TRIP6 Thyroid hormone receptor interactor 6, Chlorocebus sabaeus

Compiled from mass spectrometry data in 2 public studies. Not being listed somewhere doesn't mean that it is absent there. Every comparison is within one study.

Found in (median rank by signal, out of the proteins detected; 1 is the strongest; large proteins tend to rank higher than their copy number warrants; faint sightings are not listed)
- COS-7 cells | #2500 of 7900 (1 study)
- Vero E6 cells | #3800 of 6100 (1 study)
- Vero E6 cells (Chlorocebus sabaeus with Severe acute respiratory syndrome coronavirus 2) | #4000 of 6100 (1 study)